Saccharomyces cerevisiae YBR126W-A, Uncharacterized protein YBR126W-A

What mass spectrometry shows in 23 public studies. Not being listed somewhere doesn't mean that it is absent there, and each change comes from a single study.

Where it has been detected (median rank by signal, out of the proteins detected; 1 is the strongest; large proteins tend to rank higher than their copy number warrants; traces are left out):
  cultured cells	rank 1700 of 3700 (19 studies, middle half 1200 to 2100)

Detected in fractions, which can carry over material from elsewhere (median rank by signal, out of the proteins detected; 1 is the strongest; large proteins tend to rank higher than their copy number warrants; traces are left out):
  cultured cells, nucleus	rank 310 of 3400 (1 study)
  cultured cells, 6,000 g pellet	rank 340 of 4000 (1 study)
  cultured cells, ER membranes, Rtn1 immunoisolation	rank 230 of 1600 (1 study)
  cultured cells, carbonate-washed membranes	rank 390 of 2900 (1 study)
  cultured cells, 3,000 g pellet	rank 500 of 3900 (1 study)
  cultured cells, 1,000 g pellet	rank 530 of 3900 (1 study)
  cultured cells, 12,000 g pellet	rank 570 of 3600 (1 study)
  cultured cells, vacuoles	rank 520 of 2000 (1 study)

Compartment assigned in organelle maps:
  endoplasmic reticulum	yeast cells

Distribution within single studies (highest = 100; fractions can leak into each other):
  fractions of cultured cells: ER membranes, Rtn1 immunoisolation 100, carbonate-washed membranes 39, crude membranes 10, whole 5
  fractions of cultured cells: 6,000 g pellet 100, 3,000 g pellet 82, 1,000 g pellet 69, 12,000 g pellet 47, down to 24,000 g pellet 11

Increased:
  rpn4 deletion vs wild type, both untreated, in wild-type Saccharomyces cerevisiae cells grown in SCD medium: 2.5x (n=4)
  oleate vs glucose as carbon source, in whole cells of Saccharomyces cerevisiae strain BY4741: 2x (n=4)

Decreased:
  ups1Δ vs wild type, in Saccharomyces cerevisiae cells grown in synthetic complete glucose medium: 1.9x (n=4)
  desiccated and rehydrated soluble fraction vs total lysate, in clarified lysate of Saccharomyces cerevisiae BY4742 cells from log-phase culture: 12x (n=3)

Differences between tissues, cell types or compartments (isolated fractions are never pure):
  Elo3-isolated ER membranes vs whole cell lysate, in Saccharomyces cerevisiae cells expressing Elo3 bait grown in SCD complete medium: 22x higher (n=3)
  Rtn1-isolated ER membranes vs whole cell lysate, in Saccharomyces cerevisiae cells expressing Rtn1 bait grown in SCD complete medium: 14x higher (n=3)